Homo sapiens TNS2, Tensin-2 (entries 1 to 156 of 312)

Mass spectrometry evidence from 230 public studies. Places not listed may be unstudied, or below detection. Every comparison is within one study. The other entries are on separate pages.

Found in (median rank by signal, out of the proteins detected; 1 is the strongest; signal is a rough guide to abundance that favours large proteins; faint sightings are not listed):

- glomeruli — rank 150 of 1600 (3 studies, 110 to 300)
- skull bone marrow — rank 290 of 4300 (1 study)
- glomerulus — rank 190 of 1800 (5 studies, 49 to 270)
- appendix — rank 560 of 2000 (1 study)
- synovial membrane — rank 1100 of 7000 (1 study)
- OMM2.5 cells — rank 750 of 3400 (1 study)
- urinary bladder — rank 880 of 4600 (1 study)
- thoracic aorta — rank 1200 of 6800 (1 study)
- skull — rank 1100 of 5100 (1 study)
- articular chondrocytes — rank 1300 of 7200 (1 study)
- fibroblasts (Homo sapiens with Murine respirovirus) — rank 1300 of 7300 (1 study)
- seminal vesicle — rank 680 of 1800 (1 study)
- kidney cortex — rank 1300 of 6200 (1 study)
- kidney tubulointerstitium — rank 1400 of 6800 (1 study)
- spleen — rank 960 of 3200 (1 study)
- HFFF-TERT fibroblasts (Homo sapiens with human cytomegalovirus) — rank 1300 of 5800 (1 study)
- pericytes — rank 1500 of 6500 (1 study)
- temporal artery — rank 1200 of 4200 (1 study)
- adrenal gland — rank 1500 of 6300 (3 studies, 1100 to 2400)
- placenta — rank 1000 of 2500 (1 study)
- occipital artery — rank 1300 of 4200 (1 study)
- skeletal muscle — rank 1400 of 4600 (2 studies, 160 to 2700)
- iris — rank 1100 of 2800 (1 study)
- craniopharyngioma — rank 1300 of 3600 (1 study)
- osteoblasts — rank 1800 of 7100 (1 study)
- pericytes (Homo sapiens with Severe acute respiratory syndrome coronavirus 2) — rank 1800 of 6500 (1 study)
- pericytes (Homo sapiens with Human immunodeficiency virus 1 with Severe acute respiratory syndrome coronavirus 2) — rank 1800 of 6500 (1 study)
- ovary — rank 1400 of 3600 (2 studies, 840 to 1900)
- lung — rank 1300 of 2900 (4 studies, 870 to 3300)
- meninges — rank 1300 of 3100 (1 study)
- femoral artery — rank 1400 of 3600 (1 study)
- colon submucosa/wall — rank 1300 of 3000 (1 study)
- bone marrow mesenchymal stem cells — rank 2100 of 7100 (1 study)
- pancreatic neuroendocrine neoplasm — rank 2100 of 7000 (1 study)
- adipose tissue mast cells — rank 1300 of 3000 (1 study)
- visceral adipose tissue — rank 1200 of 2400 (2 studies, 1200 to 1300)
- right atrium — rank 1800 of 5200 (2 studies, 1400 to 2200)
- dermis — rank 1300 of 2500 (2 studies, 1200 to 1300)
- brown adipocytes — rank 1400 of 3100 (1 study)
- soleus muscle — rank 2000 of 5800 (1 study)
- cartilage chondrocytes — rank 1400 of 3100 (1 study)
- liver sinusoidal endothelial cells — rank 2200 of 6800 (1 study)
- vertebra — rank 2000 of 5700 (1 study)
- mesangial cells — rank 2200 of 6800 (1 study)
- infrarenal aorta — rank 1300 of 2300 (1 study)
- heart left ventricle — rank 2300 of 6800 (2 studies, 2100 to 2500)
- kidney tubules — rank 2000 of 5000 (1 study)
- hepatocytes — rank 1900 of 4600 (4 studies, 1700 to 2500)
- skeletal muscle fibers — rank 1500 of 2800 (2 studies, 1100 to 1900)
- olfactory mucosa — rank 1700 of 3300 (1 study)
- left atrium — rank 2100 of 5300 (1 study)
- subcutaneous adipose tissue — rank 1800 of 3900 (3 studies, 1200 to 2300)
- frontal cortex — rank 2200 of 5300 (2 studies, 2100 to 2200)
- kidney — rank 1900 of 3900 (5 studies, 1300 to 2200)
- skin mast cells — rank 1600 of 2900 (1 study)
- skin — rank 2000 of 4200 (4 studies, 1300 to 2800)
- synovial fibroblasts — rank 2300 of 6000 (1 study)
- TIG-3 cells — rank 2500 of 6700 (1 study)
- pancreatic islets — rank 2600 of 6900 (1 study)
- 1BR3-hTERT cells — rank 2700 of 7400 (1 study)
- tumor — rank 2500 of 6200 (1 study)
- pancreatic tumor — rank 2800 of 8200 (2 studies, 1800 to 3800)
- occipital cortex — rank 1900 of 3800 (1 study)
- pheochromocytoma cells — rank 1900 of 3600 (1 study)
- left ventricle — rank 2500 of 6100 (2 studies, 2200 to 2800)
- interventricular septum — rank 2400 of 5400 (1 study)
- dermal microvascular endothelial cells — rank 2700 of 6500 (1 study)
- fibroblasts — rank 2800 of 7000 (2 studies, 1400 to 4200)
- giant cell tumor of bone cells — rank 2800 of 7000 (1 study)
- HFFF-TERT fibroblasts — rank 2800 of 6900 (2 studies, 2400 to 3100)
- HFFF-TERT fibroblasts (Homo sapiens with Vaccinia virus) — rank 2800 of 6900 (2 studies, 2500 to 3100)
- MRC-5 cells — rank 2600 of 5900 (1 study)
- mesenchymal stem cells — rank 2800 of 6900 (2 studies, 1900 to 3800)
- esophagus — rank 2300 of 4700 (2 studies, 510 to 4200)
- BJ-5ta cells — rank 2700 of 6400 (1 study)
- liver — rank 2400 of 4900 (15 studies, middle half 2300 to 2900)
- colon — rank 2400 of 4800 (3 studies, 700 to 3000)
- HFFF2 cells — rank 2900 of 6700 (1 study)
- paraganglioma — rank 2100 of 3500 (1 study)
- kidney tubular epithelial cells — rank 3400 of 9200 (1 study)
- temporal lobe — rank 2200 of 3800 (1 study)
- myocardium — rank 2800 of 6000 (1 study)
- MRC-5 cells (Homo sapiens with Simian adenovirus Y25 with Severe acute respiratory syndrome coronavirus 2) — rank 2800 of 5900 (1 study)
- testis — rank 2800 of 5700 (1 study)
- HFFF-TERT fibroblasts (Homo sapiens with Human betaherpesvirus 5) — rank 2900 of 6200 (1 study)
- cerebellum — rank 2300 of 3900 (1 study)
- exocrine pancreas — rank 3100 of 6700 (1 study)
- hCMEC/D3 cells — rank 2800 of 5500 (2 studies, 1300 to 4400)
- carotid atherosclerotic plaque — rank 2500 of 4400 (1 study)
- aortic valve — rank 2400 of 3800 (1 study)
- primary hepatocytes — rank 2800 of 5400 (2 studies, 2200 to 3500)
- brain — rank 2400 of 3800 (1 study)
- right atrial appendage — rank 2400 of 3900 (1 study)
- aortic smooth muscle cells — rank 2800 of 5300 (1 study)
- skin fibroblasts — rank 3200 of 6500 (2 studies, 1400 to 5000)
- lung microvascular endothelial cells — rank 2700 of 4600 (1 study)
- white matter — rank 3300 of 6900 (1 study)
- metastatic pancreatic ductal adenocarcinoma tumor — rank 3400 of 7000 (1 study)
- dermal fibroblasts — rank 3100 of 5900 (5 studies, 1000 to 3900)
- cultured adipocytes — rank 3200 of 6000 (1 study)
- MD55A3 cells — rank 3700 of 7700 (1 study)
- lentoid bodies — rank 3900 of 8700 (1 study)
- nasal mucosa — rank 2700 of 4000 (1 study)
- osteosarcoma cells — rank 3600 of 7100 (1 study)
- EA.hy926 cells — rank 3800 of 7900 (2 studies, 2900 to 4600)
- pancreas — rank 3400 of 6200 (3 studies, 1800 to 3700)
- heart — rank 2800 of 4300 (2 studies, 2800 to 2900)
- medulloblastoma — rank 4000 of 8200 (1 study)
- kidney organoids — rank 2800 of 4200 (1 study)
- liver spheroids — rank 3400 of 5900 (1 study)
- medulloblastoma tumor — rank 4000 of 8300 (1 study)
- anterior lens capsule — rank 3300 of 5500 (1 study)
- pancreatic stroma — rank 3300 of 5300 (1 study)
- bile duct — rank 3100 of 4600 (1 study)
- MFM223 and MDA-MB-231 cells — rank 3800 of 6900 (1 study)
- skin tumor — rank 3800 of 6500 (1 study)
- prefrontal cortex — rank 4300 of 8500 (1 study)
- breast tumor — rank 3300 of 4900 (1 study)
- colorectal tumor — rank 4800 of 10000 (1 study)
- pelvis — rank 3500 of 5400 (1 study)
- HFF-1 cells — rank 4100 of 7200 (2 studies, 3700 to 4500)
- exocrine pancreas parenchyma — rank 3700 of 5900 (1 study)
- hTERT RPE-1 cells — rank 4300 of 7800 (2 studies, 3400 to 5300)
- A375 cells — rank 4500 of 8500 (2 studies, 3700 to 5300)
- lung tumor — rank 3800 of 5800 (2 studies, 2700 to 4800)
- SUM159PT cells — rank 4100 of 6800 (2 studies)
- bone marrow mesenchymal stromal cells — rank 3900 of 5800 (1 study)
- foreskin fibroblasts — rank 4400 of 7200 (1 study)
- midbrain organoids — rank 4200 of 6300 (1 study)
- melanoma — rank 4500 of 7300 (1 study)
- IMR-90 cells — rank 4600 of 7500 (1 study)
- liver endothelial cells — rank 4900 of 8400 (1 study)
- cholangiocytes — rank 4600 of 7500 (1 study)
- A549 cells — rank 4800 of 8000 (4 studies, 1800 to 5500)
- WM239A cells — rank 4600 of 7200 (1 study)
- HFFF2 cells (Homo sapiens with Human betaherpesvirus 5) — rank 4500 of 6800 (1 study)
- aortic endothelial cells — rank 5100 of 8600 (1 study)
- K029A cells — rank 4300 of 6300 (1 study)
- HUVEC — rank 5100 of 8500 (3 studies, 4200 to 5100)
- iPSC-derived endothelial cells — rank 4600 of 6700 (1 study)
- endothelial colony forming cells — rank 5100 of 8300 (1 study)
- HT-1080 cells — rank 5100 of 8200 (1 study)
- breast — rank 4900 of 7300 (1 study)
- lung endothelial cells — rank 5400 of 8500 (1 study)
- ovarian tumor — rank 5600 of 8900 (1 study)
- cardiac endothelial cells — rank 5500 of 8400 (1 study)
- kidney endothelial cells — rank 5500 of 8500 (1 study)
- renal proximal tubular epithelial cells (Homo sapiens with BK polyomavirus) — rank 5200 of 7500 (1 study)
- brain endothelial cells — rank 5600 of 8500 (1 study)
- renal proximal tubular epithelial cells — rank 5300 of 7500 (1 study)
- blood outgrowth endothelial cells — rank 5600 of 8300 (1 study)
- U2OS cells — rank 5900 of 9300 (2 studies, 5400 to 6400)
- 1321N1 cells — rank 6500 of 11000 (1 study)
- HT-29 cells — rank 6200 of 9400 (2 studies, 5800 to 6600)
- MDA-MB-468 cells — rank 6700 of 11000 (1 study)
- HCT116 cells — rank 6500 of 9900 (2 studies, 6100 to 6900)